Proteome of human U251 glioblastoma cells with DYRK1A shRNA versus scrambled control, both after 72 h doxycycline

U251 glioblastoma cells carrying a doxycycline-inducible shRNA against DYRK1A were compared with cells carrying a scrambled control sequence, and both were given doxycycline for 72 hours. DYRK1A is a dual-specificity kinase implicated in cell-cycle control. The study proposes that it phosphorylates the anaphase-promoting complex subunit CDC23, which promotes cyclin B degradation.

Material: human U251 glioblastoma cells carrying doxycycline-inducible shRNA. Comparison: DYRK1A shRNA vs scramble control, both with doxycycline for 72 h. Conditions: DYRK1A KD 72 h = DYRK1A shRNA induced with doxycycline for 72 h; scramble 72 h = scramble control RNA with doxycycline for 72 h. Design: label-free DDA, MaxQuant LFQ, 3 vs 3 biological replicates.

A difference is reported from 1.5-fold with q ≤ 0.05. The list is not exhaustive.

Of 4992 proteins compared, 3 were higher and 16 lower in “DYRK1A KD 72 h” than in “scramble 72 h”.

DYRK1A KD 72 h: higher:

| symbol | protein name | fold | consistent replicates | q |
| --- | --- | --- | --- | --- |
| SLC6A6 | Sodium- and chloride-dependent taurine transporter | 1.7x | 3/3 | 0.04 |
| CKB | Creatine kinase B-type | 1.7x | 3/3 | 0.005 |
| FANCI | Fanconi anemia group I protein | 1.6x | 3/3 | 0.04 |

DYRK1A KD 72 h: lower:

| gene name | name | fold | consistent replicates | q |
| --- | --- | --- | --- | --- |
| SLC4A7 | Sodium bicarbonate cotransporter 3 | 2.3x | 3/3 | 0.005 |
| CRIM1 | Cysteine-rich motor neuron 1 protein | 2x | 3/3 | 0.05 |
| AGPAT3 | 1-acyl-sn-glycerol-3-phosphate acyltransferase gamma | 1.9x | 3/3 | 0.05 |
| EGLN1 | Egl nine homolog 1 | 1.8x | 3/3 | 0.04 |
| POLE3 | DNA polymerase epsilon subunit 3 | 1.8x | 3/3 | 0.03 |
| LASP1 | LIM and SH3 domain protein 1 | 1.7x | 3/3 | 0.01 |
| GNPDA1 | Glucosamine-6-phosphate deaminase 1 | 1.7x | 3/3 | 0.009 |
| SNX9 | Sorting nexin-9 | 1.7x | 3/3 | 0.02 |
| THBS1 | Thrombospondin-1 | 1.6x | 3/3 | 0.01 |
| GALNT2 | Polypeptide N-acetylgalactosaminyltransferase 2 | 1.6x | 3/3 | 0.02 |
| MAP1A | Microtubule-associated protein 1A | 1.6x | 3/3 | 0.02 |
| ADD1 | Alpha-adducin | 1.5x | 3/3 | 0.03 |
| RAB2A | Ras-related protein Rab-2A | 1.5x | 3/3 | 0.01 |
| COL12A1 | Collagen alpha-1(XII) chain | 1.5x | 3/3 | 0.03 |
| TTF2 | Transcription termination factor 2 | 1.5x | 3/3 | 0.04 |
| IST1 | IST1 homolog | 1.5x | 3/3 | 0.04 |

Few proteins differ, and most of the shifts are decreases, among them the bicarbonate transporter SLC4A7, AGPAT3, EGLN1, GNPDA1, SNX9, GALNT2 and MAP1A. The knockdown and control cells are separately transduced populations, and DYRK1A itself was measured too sparsely to confirm the knockdown at the protein level.